MRPL49 (Large ribosomal subunit protein mL49) in Homo sapiens (entries 1 to 253 of 761)

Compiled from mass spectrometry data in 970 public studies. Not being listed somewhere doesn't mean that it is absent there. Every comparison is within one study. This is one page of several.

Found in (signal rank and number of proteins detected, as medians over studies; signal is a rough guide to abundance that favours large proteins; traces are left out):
* circulating osteoprogenitor cells  #90 of 2900 (1 study)
* colon cancer cells  #860 of 6100 (1 study)
* intestine  #560 of 2600 (1 study)
* PSN1 cells  #1100 of 8900 (1 study)
* occipital artery  #770 of 4200 (1 study)
* jejunal enterocytes  #970 of 6200 (1 study)
* colon goblet cells  #1100 of 6800 (1 study)
* HD-MB03 cells  #910 of 4300 (2 studies, 170 to 1700)
* colorectal cancer organoids  #1100 of 6300 (2 studies, 850 to 1400)
* jejunal enteroids  #1200 of 6700 (1 study)
* breast cell lines  #710 of 2300 (1 study)
* A2780 cells  #1200 of 6100 (4 studies, 990 to 2000)
* HMy2.C1R cells  #1300 of 7700 (1 study)
* KYSE-270 cells  #1400 of 8300 (1 study)
* mobilized peripheral blood CD34+ cells  #1400 of 8300 (1 study)
* blastocyst  #1200 of 5800 (1 study)
* temporal artery  #1000 of 4200 (1 study)
* SU.86.86 cells  #1400 of 7900 (1 study)
* leukemic stem/progenitor cells  #1400 of 7800 (1 study)
* SK-BR-3 cells  #1200 of 5600 (3 studies, 900 to 2300)
* LP-1 cells  #1500 of 8100 (1 study)
* N/TERT-1 keratinocytes  #1400 of 6900 (1 study)
* HMC3 cells  #1500 of 8100 (2 studies, 1400 to 1600)
* A375R cells  #1300 of 5600 (1 study)
* synovial fibroblasts  #1100 of 4100 (2 studies, 880 to 1200)
* EA.hy926 cells  #1500 of 7900 (2 studies, 1400 to 1500)
* jejunal mucosa  #1300 of 6400 (1 study)
* Flp-In 293 cells  #1500 of 7700 (1 study)
* TT cells  #1500 of 8100 (1 study)
* D283 Med cells  #1700 of 9600 (1 study)
* colon organoids  #1500 of 7500 (1 study)
* H441 cells  #1600 of 7600 (3 studies, 1400 to 2000)
* HL-60 cells  #1300 of 5400 (5 studies, 520 to 1800)
* Hep3B2.1-7 cells  #1500 of 6600 (1 study)
* HEK293A cells  #1200 of 4400 (1 study)
* prostate cancer cells  #1600 of 7100 (3 studies, 930 to 1700)
* transplanted colon organoids  #1300 of 4700 (1 study)
* differentiated neural progenitor cells  #1400 of 5900 (1 study)
* BE(2)-C cells  #1400 of 5400 (2 studies, 670 to 2100)
* bone marrow mesenchymal stromal cells  #1400 of 5800 (1 study)
* SCaBER cells  #1400 of 5400 (1 study)
* MM.1S cells  #1400 of 5600 (8 studies, middle half 1200 to 2100)
* bile duct  #1300 of 4600 (1 study)
* IMR-90 cells  #1700 of 7500 (1 study)
* T47D cells  #1200 of 3800 (7 studies, 870 to 2600)
* MV4-11 cells  #1600 of 6300 (6 studies, 1100 to 4400)
* bone marrow plasma cells  #1200 of 3900 (1 study)
* endometrium  #1300 of 4000 (1 study)
* LS180 cells  #2100 of 11000 (1 study)
* THP-1 macrophages (Homo sapiens with Vaccinia virus)  #1700 of 7200 (1 study)
* OPM-2 cells  #1800 of 8100 (1 study)
* aortic smooth muscle cells  #1500 of 5300 (1 study)
* hepatocyte-like cells  #1200 of 3300 (1 study)
* JHOC-5 cells  #1700 of 6900 (2 studies)
* iPSC-derived cardiac cells  #1700 of 6800 (1 study)
* LNCaP cells  #1600 of 6000 (7 studies, 1100 to 2200)
* T-REx-293 cells  #1700 of 7100 (2 studies, 1300 to 2200)
* glioblastoma primary cells  #1200 of 3200 (1 study)
* EBC-1 cells  #1500 of 5000 (2 studies, 930 to 2000)
* Burkitt lymphoma tumor  #1500 of 4900 (1 study)
* MFM223 and MDA-MB-231 cells  #1700 of 6900 (1 study)
* NT2 cells  #1600 of 6100 (2 studies, 1200 to 2100)
* induced hepatocytes  #1600 of 5900 (1 study)
* A549 cells (Homo sapiens with Simian adenovirus Y25 with Severe acute respiratory syndrome coronavirus 2)  #1700 of 6400 (1 study)
* NUGC-4 cells  #1000 of 2300 (1 study)
* SW1463 cells  #2000 of 8600 (1 study)
* SK-N-BE(2)-C cells  #1500 of 4700 (1 study)
* CD4+ T cells  #1900 of 7700 (2 studies, 1500 to 2200)
* HSC-6 cells  #1200 of 3200 (1 study)
* NCI-H1975 cells  #1900 of 7900 (1 study)
* iPSC-derived dopaminergic neurons  #2000 of 8800 (1 study)
* HEK293 Flp-In cells  #2000 of 8400 (1 study)
* cardiac organoids  #1600 of 5200 (2 studies, 1300 to 1800)
* HGEK-16 gingival keratinocytes (Homo sapiens with Aggregatibacter actinomycetemcomitans)  #1200 of 3300 (1 study)
* BeWo b30 cells  #1400 of 4000 (1 study)
* iPSC-derived cardiomyocytes  #1500 of 4600 (6 studies, 960 to 2400)
* KM12 cells  #1800 of 6700 (1 study)
* RH36 cells  #1400 of 4300 (1 study)
* A431 cells  #1700 of 6200 (4 studies, 820 to 4200)
* NCI-H23 cells  #1600 of 5400 (2 studies, 1600 to 1700)
* Mast97 cells  #2100 of 8700 (1 study)
* prostate tumor orthograft (Homo sapiens with Mus musculus)  #1200 of 3000 (1 study)
* gastric cancer cell lines  #2000 of 7500 (1 study)
* HPAC cells  #1800 of 6100 (1 study)
* HUVEC-CS cells  #1800 of 5900 (1 study)
* hepatic progenitor cells  #1300 of 3400 (1 study)
* SK-MEL-147 cells  #2000 of 8000 (1 study)
* left ventricle myocardium  #1200 of 2800 (1 study)
* SK-N-BE(2) cells  #1900 of 6600 (2 studies, 1700 to 2000)
* induced pluripotent stem cells  #2000 of 7700 (12 studies, middle half 1600 to 2500)
* Calu-3 cells  #2000 of 7400 (2 studies, 1500 to 2500)
* HGEK-16 gingival keratinocytes (Homo sapiens with Aggregatibacter aphrophilus with Aggregatibacter actinomycetemcomitans)  #1300 of 3300 (1 study)
* ChiPS4 cells  #1400 of 3900 (1 study)
* BLM cells  #2000 of 7700 (1 study)
* CuFi-5 cells  #1400 of 3700 (1 study)
* LUHMES cells  #1600 of 4700 (2 studies, 1500 to 1700)
* OVSAHO cells  #1600 of 5000 (1 study)
* breast tumor  #1600 of 4600 (5 studies, 42 to 2900)
* H292 cells  #960 of 1700 (1 study)
* 786-O cells  #940 of 1600 (1 study)
* amniotic fluid cells  #1200 of 2700 (1 study)
* 22Rv1 cells  #1800 of 5600 (6 studies, 980 to 2700)
* hematopoietic stem cells  #1400 of 3500 (1 study)
* SH-SY5Y cells  #2000 of 7500 (11 studies, middle half 1900 to 2600)
* cultured cancer cells  #2200 of 8300 (1 study)
* HGEK-16 gingival keratinocytes (Homo sapiens with Aggregatibacter aphrophilus)  #1400 of 3300 (1 study)
* neural progenitor cells  #2000 of 7300 (3 studies, 990 to 2200)
* MAST109 cells  #2200 of 8700 (1 study)
* SNU-423 cells  #1900 of 6600 (1 study)
* stem cell-derived islets  #1600 of 4700 (1 study)
* acute myeloid leukemia cells  #1600 of 4300 (1 study)
* SK-HEP-1 cells  #1500 of 3600 (1 study)
* HCA2 fibroblasts  #1100 of 2000 (1 study)
* HepAD38 cells  #1600 of 4400 (1 study)
* U-87 MG cells  #2100 of 7400 (3 studies, 1800 to 2500)
* NCI-H292 cells  #1100 of 2000 (1 study)
* HEK293 cells  #1900 of 6000 (44 studies, middle half 1500 to 2400)
* BT12 cells  #1200 of 2400 (1 study)
* HepG2 cells  #1900 of 6000 (20 studies, middle half 1500 to 2200)
* Huh7 cells  #2100 of 7300 (10 studies, middle half 1700 to 2900)
* AsPC-1 cells  #1800 of 5300 (2 studies, 1800 to 1900)
* NCI-H660 cells  #2400 of 9500 (1 study)
* A549 cells  #2000 of 6500 (24 studies, middle half 1700 to 2700)
* AMO-1 cells  #1800 of 5300 (1 study)
* naive pluripotent stem cells  #1600 of 4300 (1 study)
* SK-MEL-2 cells  #2000 of 6600 (1 study)
* Calu-3 cells (Homo sapiens with Severe acute respiratory syndrome coronavirus 2)  #2200 of 7400 (4 studies, 1900 to 2500)
* HGEK-16 gingival keratinocytes  #1400 of 3100 (1 study)
* craniopharyngioma  #1800 of 5300 (1 study)
* JSQ-3 cells  #1400 of 3300 (1 study)
* rectal cancer  #1600 of 4000 (1 study)
* A549-hACE2 cells  #2100 of 6700 (1 study)
* colorectal adenoma  #1800 of 5200 (2 studies, 1300 to 2300)
* osteosarcoma cells  #2100 of 7100 (1 study)
* HCT116 cells  #1900 of 5400 (31 studies, middle half 1600 to 2300)
* thyroid  #1200 of 2200 (1 study)
* HT-29 cells  #2200 of 7500 (5 studies, 570 to 2900)
* coronary artery endothelial cells  #1800 of 4700 (3 studies, 1100 to 2400)
* lung adenocarcinoma cells  #2200 of 7100 (2 studies, 1200 to 3100)
* B-ALL cells  #1100 of 1800 (1 study)
* SCC-25 cells  #1500 of 3300 (1 study)
* MCF-7 cells  #1800 of 5000 (27 studies, middle half 1500 to 2200)
* A549-hACE2 cells (Homo sapiens with Severe acute respiratory syndrome coronavirus 2)  #2100 of 6700 (1 study)
* myospheres  #1300 of 2500 (1 study)
* GP2d cells  #2000 of 6200 (1 study)
* PLB-985 cells  #2000 of 5900 (1 study)
* Flp-In T-REx 293 cells  #2400 of 8300 (1 study)
* OV231 cells  #2200 of 7200 (1 study)
* low-grade serous ovarian carcinoma cell lines  #1900 of 5500 (1 study)
* H1299 cells  #2200 of 7300 (3 studies, 2100 to 3400)
* HFF-1 cells  #2200 of 7200 (2 studies)
* DAOY cells  #2000 of 5900 (2 studies, 1600 to 2400)
* heart  #1400 of 2800 (3 studies, 410 to 2400)
* H4 cells  #1900 of 5100 (1 study)
* H1975 cells  #1400 of 3000 (1 study)
* HEK293T cells  #2000 of 5500 (38 studies, middle half 1600 to 2600)
* MCF10A cells  #2000 of 6000 (8 studies, middle half 1600 to 2100)
* SD-1 cells  #2000 of 5700 (1 study)
* RKO cells  #2100 of 6500 (4 studies, 1900 to 2800)
* pancreatic cancer cell lines  #1600 of 3500 (1 study)
* A549 cells (Homo sapiens with Influenza A virus)  #2200 of 7100 (4 studies, 1900 to 5200)
* RPE1 cells  #1800 of 4600 (3 studies, 1000 to 2100)
* glioma stem cells  #2500 of 8500 (2 studies, 1800 to 3200)
* giant cell tumor of bone cells  #2200 of 7000 (1 study)
* duodenum  #1000 of 1500 (1 study)
* RPMI-8226 cells  #2100 of 6200 (2 studies, 1900 to 2300)
* 143B cells  #1800 of 4500 (1 study)
* HCC1937 cells  #1700 of 4100 (1 study)
* A1847 cells  #1800 of 4400 (1 study)
* SW620 cells  #2200 of 6500 (5 studies, 1700 to 2400)
* Caki-1 cells  #1300 of 2200 (1 study)
* SUIT-2.028 cells  #1100 of 1700 (1 study)
* SK-N-SH cells (Homo sapiens with Severe acute respiratory syndrome coronavirus 2)  #1800 of 4600 (1 study)
* SQ20B cells  #1500 of 3200 (1 study)
* pancreatic cancer cells  #2100 of 6300 (3 studies, 2000 to 2600)
* Panc-1 cells  #2100 of 6200 (6 studies, 1400 to 3100)
* T24 cells  #2400 of 7700 (2 studies)
* imBMEP-A cells  #1600 of 3500 (1 study)
* OVCAR-3 cells  #2300 of 7300 (3 studies, 810 to 2800)
* proximal tubular epithelial cells  #2200 of 6400 (1 study)
* SK-N-SH cells  #1600 of 3300 (1 study)
* HSMM-C3 cells  #1700 of 4100 (1 study)
* KURAMOCHI cells  #1900 of 5100 (1 study)
* microglia  #2300 of 7200 (1 study)
* ES-2 cells  #1900 of 4800 (1 study)
* U2OS cells  #2100 of 5900 (16 studies, middle half 1900 to 2600)
* bone marrow mesenchymal stem cells  #2300 of 7100 (1 study)
* pericytes (Homo sapiens with Severe acute respiratory syndrome coronavirus 2)  #2200 of 6500 (1 study)
* SIG-M5 cells  #2100 of 5800 (1 study)
* VCaP cells  #2200 of 6300 (2 studies, 2000 to 2400)
* IGROV1 cells  #2000 of 5200 (1 study)
* K562 cells  #2100 of 6000 (20 studies, middle half 1700 to 2400)
* HUVEC  #2200 of 6500 (5 studies, 890 to 3900)
* iPSC-derived macrophages  #2200 of 6400 (2 studies, 1900 to 2500)
* liver metastasis  #2300 of 7000 (1 study)
* MIA PaCa-2 cells  #2200 of 6100 (9 studies, middle half 1900 to 2400)
* MOLM-13 cells  #2100 of 5800 (3 studies, 510 to 2400)
* epithelial cells  #1500 of 2900 (1 study)
* peripheral blood mononuclear cells  #2100 of 5900 (3 studies, 2100 to 3400)
* HT-1080 cells  #2500 of 8200 (3 studies, 2400 to 3100)
* 1411H cells  #1300 of 2100 (1 study)
* UM-UC-3 cells  #1800 of 4100 (2 studies, 1700 to 1800)
* AML cells  #2100 of 5800 (4 studies, 1100 to 2700)
* A375 cells  #2200 of 6000 (12 studies, middle half 1700 to 3000)
* LS174T cells  #1900 of 4700 (2 studies, 1800 to 2100)
* PC-3 cells  #2300 of 6900 (7 studies, 2100 to 3200)
* telencephalic organoids  #2200 of 5900 (1 study)
* SK-N-SH cells (Homo sapiens with West Nile virus)  #1600 of 3200 (1 study)
* VL-17A cells  #2200 of 6100 (1 study)
* Caco-2 cells (Homo sapiens with Severe acute respiratory syndrome coronavirus 2)  #2000 of 5100 (4 studies, 1500 to 2400)
* H460 cells  #2000 of 4800 (2 studies, 1300 to 2600)
* GAMG cells  #2400 of 7000 (2 studies, 2100 to 2600)
* SK-N-SH cells (Homo sapiens with Japanese encephalitis virus)  #1600 of 3200 (1 study)
* stem cell-derived cerebral organoids  #2100 of 5600 (1 study)
* SKOV3-IP1 cells  #2300 of 6300 (1 study)
* KG-1 cells  #2200 of 6000 (1 study)
* dermal fibroblasts  #2200 of 5800 (4 studies, 1900 to 3000)
* ERα-CALUX cells  #2000 of 4700 (1 study)
* IMR-32 cells  #1600 of 3200 (1 study)
* cancer-associated fibroblasts  #2400 of 6700 (2 studies, 2300 to 2400)
* TIG-3 cells  #2300 of 6700 (1 study)
* iPSC-derived midbrain progenitor cells  #2300 of 6700 (1 study)
* SET-2 cells  #2200 of 5900 (1 study)
* double-positive cells  #2200 of 5800 (1 study)
* HEK293T cells (Homo sapiens with Severe acute respiratory syndrome coronavirus 2)  #2100 of 5200 (1 study)
* RERF-LC-KJ cells  #1600 of 3300 (1 study)
* LNCaP AI cells  #2400 of 6700 (1 study)
* heart left ventricle  #2100 of 5500 (3 studies, 1500 to 2500)
* neutrophils  #1400 of 2500 (1 study)
* epidermis of skin equivalent  #1800 of 3700 (1 study)
* KCNR cells  #2700 of 8700 (1 study)
* enteroids  #2300 of 6300 (1 study)
* pericytes (Homo sapiens with Human immunodeficiency virus 1 with Severe acute respiratory syndrome coronavirus 2)  #2300 of 6500 (1 study)
* colon  #2000 of 4600 (4 studies, 1600 to 2800)
* NCI-H2030 cells  #2200 of 5600 (2 studies, 1800 to 2600)
* myocardium  #2300 of 6000 (1 study)
* THP-1 macrophages  #2200 of 5500 (6 studies, 1800 to 2600)
* EOL-1 cells  #2200 of 5900 (1 study)
* glioblastoma cells  #2300 of 6400 (5 studies, 1900 to 4200)
* RD cells  #2600 of 7700 (2 studies, 2500 to 2600)
* hepatocytes  #2100 of 5100 (3 studies, 1700 to 2500)
* embryonic stem cells  #2500 of 7200 (5 studies, 1400 to 3400)
* mesenchymal stem cells  #2300 of 6300 (3 studies, 1400 to 5000)
* KG-1a cells  #2300 of 6000 (1 study)
* neurons  #2200 of 5800 (1 study)
* 2102Ep cells  #1700 of 3200 (1 study)
* SW480 cells  #2500 of 6900 (7 studies, 1200 to 3000)
* AC16 cells (Homo sapiens with Severe acute respiratory syndrome coronavirus 2)  #2000 of 4400 (1 study)
* SK-N-BE(2) cells (Homo sapiens with Human alphaherpesvirus 3)  #2200 of 5600 (1 study)
* A549 cells (Homo sapiens with Human adenovirus C serotype 5)  #2200 of 5600 (1 study)
* RS4;11 cells  #2300 of 5800 (1 study)
* 2-cell embryo  #2300 of 6100 (1 study)
* NIH:OVCAR-3 cells  #2100 of 4900 (1 study)